RETREG2 (Reticulophagy regulator family member 2), Sus scrofa [A0A4X1UEP9]

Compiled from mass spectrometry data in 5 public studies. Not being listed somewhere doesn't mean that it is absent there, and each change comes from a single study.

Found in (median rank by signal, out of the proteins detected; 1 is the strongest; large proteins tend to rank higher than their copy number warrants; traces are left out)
- caudate nucleus  #3300 of 5100 (1 study)
- pancreatic ductal organoids  #4400 of 8300 (1 study)
- pituitary gland  #3900 of 6400 (1 study)
- liver  #3800 of 5600 (1 study)
- pancreas  #4400 of 6900 (1 study)